## Putative endoplasmic reticulum metallopeptidase 1-B (C44B7.11), Caenorhabditis elegans

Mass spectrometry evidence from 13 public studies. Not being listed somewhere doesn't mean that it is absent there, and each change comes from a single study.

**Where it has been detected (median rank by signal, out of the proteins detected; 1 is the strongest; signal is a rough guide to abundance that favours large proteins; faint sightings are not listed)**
young adult  no. 1900 of 5400 (1 study)
larva  no. 1600 of 3300 (1 study)
intestine  no. 1400 of 2100 (1 study)
L4 larva  no. 2500 of 6000 (1 study)
whole organism  no. 2700 of 5100 (3 studies, 1600 to 2900)
whole animal  no. 3200 of 5500 (2 studies, 2600 to 3700)
whole body  no. 3100 of 5200 (5 studies, 1700 to 4100)

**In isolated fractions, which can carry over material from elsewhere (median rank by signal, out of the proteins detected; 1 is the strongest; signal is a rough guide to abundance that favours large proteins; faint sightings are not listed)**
L4 larva, mitochondria  no. 1000 of 5900 (1 study)

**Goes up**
L3 larvae (exiting dauer) vs dauer larvae [whole daf-2(e1370) mutant Caenorhabditis elegans larvae]: quantified only in L3 larva (n=3)

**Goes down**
day 5 vs day 1 of adulthood, wild type [whole adult C. elegans worms]: 2.1× (n=4)
day 15 vs day 1 of adulthood, wild type [whole adult C. elegans worms]: 1.8× (n=4)

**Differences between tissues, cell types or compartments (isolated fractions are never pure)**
gonad vs intestine, tissue pooled from five worms [Caenorhabditis elegans]: quantified only in intestine, 5 worms (n=4)
gonad vs intestine [Caenorhabditis elegans]: quantified only in intestine (n=3)